Title: RFK, Riboflavin kinase in Homo sapiens (entries 1 to 161 of 323)

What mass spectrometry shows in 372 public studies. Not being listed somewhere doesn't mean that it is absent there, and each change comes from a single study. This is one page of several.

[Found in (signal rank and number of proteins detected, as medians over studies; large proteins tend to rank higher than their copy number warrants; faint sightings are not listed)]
- SK-MEL-28 cells	#1100 of 11000 (1 study)
- ACH-3P cells	#830 of 2600 (1 study)
- NCI-H660 cells	#1800 of 9500 (1 study)
- cancer cell lines	#1600 of 7300 (1 study)
- H460 cells	#1600 of 6500 (1 study)
- iPSC-derived midbrain dopaminergic neurons	#1800 of 6800 (2 studies, 1500 to 2200)
- liver endothelial cells	#2100 of 8400 (1 study)
- telencephalic organoids	#1800 of 5900 (1 study)
- brain endothelial cells	#2200 of 8500 (1 study)
- Ramos cells	#2000 of 6600 (3 studies, 1300 to 2100)
- HD-MB03 cells	#1700 of 4300 (2 studies, 740 to 2600)
- cardiac endothelial cells	#2300 of 8400 (1 study)
- cultured adipocytes	#1900 of 6000 (1 study)
- hippocampus	#1600 of 4100 (1 study)
- SK-N-BE(2) cells	#2300 of 7600 (1 study)
- hepatic progenitor cells	#1600 of 3400 (1 study)
- lung endothelial cells	#2500 of 8500 (1 study)
- kidney endothelial cells	#2500 of 8500 (1 study)
- aortic endothelial cells	#2600 of 8600 (1 study)
- iPSC-derived neurons	#2400 of 7500 (2 studies, 2300 to 2500)
- anterior lens capsule	#2100 of 5500 (1 study)
- HUVEC	#2600 of 8500 (3 studies, 2400 to 5700)
- OV81.2 cells	#2500 of 7200 (1 study)
- hepatocyte-like cells	#1700 of 3300 (1 study)
- BE(2)-C cells	#2200 of 5400 (2 studies)
- endothelial colony forming cells	#2700 of 8300 (1 study)
- neuroblastoma cells	#1800 of 3800 (1 study)
- H4 neuroglioma cells	#1800 of 3500 (1 study)
- Flp-In 293 cells	#2700 of 7700 (1 study)
- JHOC-5 cells	#2600 of 6900 (2 studies, 1200 to 4000)
- HEK293T cells	#2500 of 6400 (23 studies, middle half 1700 to 3800)
- LNCaP cells	#2600 of 6600 (3 studies, 1600 to 4200)
- SNU-C5 cells (Homo sapiens with Escherichia coli)	#3100 of 9100 (1 study)
- OPM-2 cells	#2900 of 8100 (1 study)
- SK-N-BE(2)-C cells	#2200 of 4700 (1 study)
- UT-7 cells	#2500 of 5900 (1 study)
- neurons	#2500 of 5800 (1 study)
- SNU-C5 cells	#3000 of 8000 (1 study)
- SKOV3-IP1 cells	#2600 of 6300 (1 study)
- temporal lobe	#2100 of 3800 (1 study)
- bronchoalveolar lavage fluid	#2300 of 4600 (1 study)
- SNU-423 cells	#2800 of 6600 (1 study)
- A549-ACE2 cells (Homo sapiens with Severe acute respiratory syndrome-related coronavirus)	#2600 of 5700 (1 study)
- MEG-01 cells	#2900 of 7300 (2 studies, 2800 to 3000)
- peripheral blood mononuclear cells	#2800 of 6600 (1 study)
- A549 cells	#2800 of 6500 (20 studies, middle half 2400 to 3800)
- RKO cells	#3000 of 7300 (3 studies, 2400 to 3000)
- MEL202 R625G-DEG cells	#3100 of 7900 (1 study)
- hESC-derived organoids	#3000 of 7200 (1 study)
- jejunal enterocytes	#2800 of 6200 (1 study)
- LS174T cells	#2800 of 6000 (1 study)
- SK-MEL-147 cells	#3200 of 8000 (1 study)
- cerebral cortex	#2700 of 5600 (1 study)
- blood outgrowth endothelial cells	#3300 of 8300 (1 study)
- sensorimotor cortex	#2100 of 3200 (1 study)
- temporal cortex	#2700 of 5300 (1 study)
- U937 cells	#2700 of 5400 (4 studies, 2200 to 3400)
- 293T cells (Homo sapiens with Severe acute respiratory syndrome coronavirus 2)	#3200 of 7600 (1 study)
- middle temporal gyrus	#2100 of 3200 (1 study)
- 293T cells	#3200 of 7600 (1 study)
- Jurkat cells	#3100 of 6800 (11 studies, middle half 1900 to 3700)
- LP-1 cells	#3400 of 8100 (1 study)
- A549-ACE2 cells	#2700 of 5400 (2 studies, 2200 to 3200)
- double-positive cells	#2900 of 5800 (1 study)
- A549-ACE2 cells (Homo sapiens with Severe acute respiratory syndrome coronavirus 2)	#2800 of 5400 (2 studies, 2400 to 3100)
- HT-1080 cells	#2500 of 4200 (1 study)
- mammary epithelial and breast cancer cell lines	#2500 of 4300 (1 study)
- HaCaT cells	#3500 of 8400 (3 studies, 3200 to 5700)
- A549 cells (Homo sapiens with Influenza B virus)	#2800 of 5300 (1 study)
- lung tumor	#3100 of 6800 (2 studies, 2200 to 4100)
- SW620 cells	#3400 of 7900 (1 study)
- umbilical vein endothelial cells	#2900 of 5900 (3 studies, 2500 to 3500)
- SK-MEL-2 cells	#3400 of 8000 (1 study)
- U1 cells (Homo sapiens with Human immunodeficiency virus 1)	#3100 of 6400 (1 study)
- trophectoderm-like cells	#3600 of 8600 (1 study)
- H1299 cells	#3300 of 7500 (2 studies, 2800 to 3900)
- hippocampal graft (Homo sapiens with Mus musculus)	#3400 of 7600 (1 study)
- induced pluripotent stem cells	#3400 of 7900 (3 studies, 3300 to 5200)
- BLM cells	#3400 of 7700 (1 study)
- sperm	#3200 of 6800 (2 studies, 2100 to 4300)
- A375 cells	#3200 of 6800 (7 studies, 2900 to 5600)
- GAMG cells	#3400 of 7400 (1 study)
- MCF-7 cells	#3500 of 7800 (7 studies, 2800 to 5600)
- coronary artery smooth muscle cells	#2500 of 4000 (1 study)
- MDA-MB-231 cells	#3200 of 6600 (9 studies, middle half 2800 to 4400)
- U-87 MG cells	#3500 of 7900 (2 studies, 3300 to 3600)
- OKF6/TERT1 cells	#2500 of 4100 (1 study)
- colon cancer cells	#3100 of 6100 (1 study)
- NCI-H1975 cells	#3500 of 7900 (1 study)
- placenta barrier model	#3300 of 7000 (1 study)
- HFFF-TERT fibroblasts (Homo sapiens with Human betaherpesvirus 5)	#3500 of 7800 (1 study)
- endothelial cells	#2600 of 4300 (1 study)
- BeWo b30 cells	#2300 of 3300 (1 study)
- colorectal tumor	#4000 of 10000 (1 study)
- glioblastoma cells	#3800 of 8700 (2 studies, 3000 to 4500)
- coronary artery endothelial cells	#2500 of 3900 (2 studies, 2100 to 3000)
- LM2 cells	#3500 of 7400 (1 study)
- jejunal mucosa	#3300 of 6400 (1 study)
- Ishikawa cells	#2600 of 3900 (1 study)
- stem cell-derived islets	#2800 of 4700 (1 study)
- myocardium	#3200 of 6000 (1 study)
- iPSC-derived cortical neurons	#3000 of 5500 (2 studies, 2600 to 3500)
- HCT116 cells	#3400 of 6700 (15 studies, middle half 3200 to 4000)
- LX-2 cells	#3600 of 7300 (2 studies, 1900 to 5200)
- HEK293 Flp-In cells	#3800 of 8400 (1 study)
- 1321N1 cells	#4300 of 11000 (1 study)
- A2780 cells	#3600 of 7300 (1 study)
- IMR-90 cells	#3600 of 7500 (1 study)
- kidney	#3400 of 6400 (1 study)
- Huh7 cells (Homo sapiens with Severe acute respiratory syndrome coronavirus 2)	#3200 of 5900 (2 studies, 2600 to 3900)
- T-ALL cells	#3600 of 7500 (1 study)
- pancreatic cancer cells	#3600 of 7000 (2 studies, 3400 to 3700)
- intestinal epithelial cell monolayers	#3100 of 5500 (1 study)
- HUVEC-CS cells	#3300 of 5900 (1 study)
- head and neck squamous cell carcinoma tumor	#4100 of 9200 (1 study)
- NCI-H929 cells	#4000 of 8500 (1 study)
- OV231 cells	#3600 of 7200 (1 study)
- U2OS cells	#3700 of 7500 (8 studies, middle half 2300 to 4000)
- HEK293 cells	#3700 of 7500 (16 studies, middle half 2800 to 4200)
- IGROV1 cells	#3100 of 5200 (1 study)
- A549 cells (Homo sapiens with Human adenovirus C serotype 5)	#3200 of 5600 (1 study)
- AC16 cells (Homo sapiens with Severe acute respiratory syndrome coronavirus 2)	#2900 of 4400 (1 study)
- brain organoids (Homo sapiens with Oropouche virus)	#3100 of 5200 (1 study)
- RPTEC/TERT1 cells	#2800 of 4000 (1 study)
- NCI-H2030 cells	#3500 of 6500 (2 studies, 3100 to 3900)
- cerebral organoids	#3400 of 6100 (5 studies, 2600 to 4000)
- prostate cancer organoids	#3700 of 7100 (1 study)
- Hep3B2.1-7 cells	#3600 of 6600 (1 study)
- HaCaT cells (Homo sapiens with Human alphaherpesvirus 1)	#3600 of 6600 (1 study)
- HAP1 cells	#3800 of 7200 (7 studies, 2500 to 4400)
- soleus muscle	#3400 of 5800 (1 study)
- colorectal cancer organoids	#3500 of 6300 (2 studies, 3300 to 3800)
- QBI-293 cells	#3700 of 7000 (1 study)
- glioma stem cells	#4200 of 8500 (2 studies, 2500 to 5800)
- Hs 578T cells	#3400 of 5500 (1 study)
- white matter	#3800 of 6900 (1 study)
- A549 cells (Homo sapiens with Severe acute respiratory syndrome coronavirus 2)	#3100 of 4500 (3 studies, 1800 to 3400)
- KM12SM cells	#3700 of 6700 (1 study)
- cortical organoids	#3500 of 6100 (1 study)
- frontal cortex	#3400 of 5500 (2 studies, 2800 to 3900)
- substantia nigra	#3200 of 5000 (2 studies, 3200 to 3300)
- DLD-1 cells	#4400 of 9300 (2 studies, 4200 to 4600)
- HL-60 cells	#3500 of 5700 (3 studies, 3300 to 4000)
- SUM159PT cells	#3700 of 6400 (3 studies, 2300 to 3900)
- K562 cells	#4000 of 7500 (9 studies, middle half 3700 to 5100)
- left ventricle	#3600 of 6100 (2 studies, 3500 to 3800)
- mobilized peripheral blood CD34+ cells	#4200 of 8300 (1 study)
- iPSC-derived cardiomyocytes	#3700 of 6400 (2 studies, 3500 to 3900)
- HepG2 cells	#4200 of 8200 (7 studies, 2600 to 5800)
- iPSC-derived macrophages	#3900 of 7200 (2 studies, 3000 to 4900)
- right atrium	#3400 of 5300 (1 study)
- PANC-1 cells	#4100 of 7800 (3 studies, 3600 to 5400)
- Mono-Mac-6 cells	#3600 of 6000 (1 study)
- NALM-6 cells	#4200 of 8100 (1 study)
- neural progenitor cells	#3600 of 5700 (1 study)
- MOLT-4 cells	#3700 of 6100 (1 study)
- SK-OV-3 cells	#3300 of 4800 (3 studies, 2700 to 3300)
- LPS141 cells	#4300 of 8200 (1 study)
- brain microvascular endothelial cells	#3400 of 5100 (2 studies, 3200 to 3500)
- melanoma cells	#4100 of 7400 (1 study)
- HEL92.1.7 cells	#3600 of 5800 (1 study)